# PA4223, Probable ATP-binding component of ABC transporter, Pseudomonas aeruginosa [Q9HWG6]

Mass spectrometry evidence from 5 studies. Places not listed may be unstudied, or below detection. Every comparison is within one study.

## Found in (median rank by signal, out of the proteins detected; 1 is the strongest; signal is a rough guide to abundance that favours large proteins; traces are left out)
• cultured cells [no. 1200 of 2900 (4 studies, 120 to 1700)]
• cultured cells (Pseudomonas aeruginosa with Pseudomonas phage phiKZ) [no. 1400 of 3300 (1 study)]

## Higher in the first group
• carbenicillin (4 h) vs untreated 4 h control [Pseudomonas aeruginosa clinical isolate LESB58 grown in cation-adjusted Mueller-Hinton broth]: 2.5× (n=4)

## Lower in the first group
• oxaborole-resistant mutant 11 vs wild type [Pseudomonas aeruginosa cultured in LB medium to early stationary phase]: 2.2× (n=4)